FKBP3 (peptidylprolyl isomerase) in Macaca mulatta

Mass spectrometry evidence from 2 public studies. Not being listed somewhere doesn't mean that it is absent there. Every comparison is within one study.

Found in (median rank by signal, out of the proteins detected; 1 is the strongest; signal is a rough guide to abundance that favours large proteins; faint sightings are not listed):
thymus  no. 780 of 6800 (1 study)
skeletal muscle  no. 440 of 2000 (1 study)
skin of back  no. 720 of 5300 (1 study)
pituitary gland  no. 860 of 7200 (1 study)
pancreas  no. 880 of 5300 (1 study)
adrenal gland  no. 1000 of 7100 (1 study)
fallopian tube  no. 1100 of 6400 (1 study)
duodenum  no. 1000 of 5900 (1 study)
stomach  no. 1100 of 6600 (1 study)
spleen  no. 1300 of 6400 (1 study)
lung  no. 1300 of 6200 (1 study)
facial skin  no. 930 of 3400 (1 study)
cecum  no. 1300 of 6500 (1 study)
uterus  no. 1200 of 4800 (1 study)
ovary  no. 1100 of 4400 (1 study)
thyroid gland  no. 1200 of 5000 (1 study)
hippocampus  no. 1400 of 5800 (1 study)
ileocecum  no. 1500 of 5300 (1 study)
heart  no. 1200 of 3300 (1 study)
liver  no. 1500 of 4900 (1 study)
carotid artery  no. 1400 of 4500 (1 study)
femoral artery  no. 1300 of 3500 (1 study)
superior temporal gyrus  no. 1900 of 6000 (1 study)
kidney  no. 2000 of 5900 (1 study)
supramarginal gyrus  no. 2100 of 6200 (1 study)
hypothalamus  no. 2300 of 6100 (1 study)
femoral vein  no. 1800 of 3300 (1 study)
frontal pole  no. 2900 of 6000 (1 study)
aortic arch  no. 2700 of 4800 (1 study)

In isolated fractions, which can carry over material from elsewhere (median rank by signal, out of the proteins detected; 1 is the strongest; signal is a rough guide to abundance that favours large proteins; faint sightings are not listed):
prefrontal cortex, heat-stable fraction  no. 360 of 1200 (1 study)